Glycine max 40S ribosomal protein S8 (LOC100813170) [C6T968]

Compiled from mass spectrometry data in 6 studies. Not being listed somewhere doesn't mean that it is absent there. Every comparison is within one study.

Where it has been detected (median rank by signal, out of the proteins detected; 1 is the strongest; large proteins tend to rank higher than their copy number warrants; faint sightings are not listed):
• leaf  rank 260 of 4500 (2 studies, 200 to 320)
• alternative protein food  rank 1000 of 4300 (1 study)
• seed  rank 1000 of 3500 (1 study)
• root  rank 1400 of 5500 (1 study)
• radicle  rank 1100 of 3100 (1 study)

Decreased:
• low phosphate vs high phosphate — first trifoliate leaves of soybean (Williams 82) seedlings grown hydroponically — 2.1x (n=3)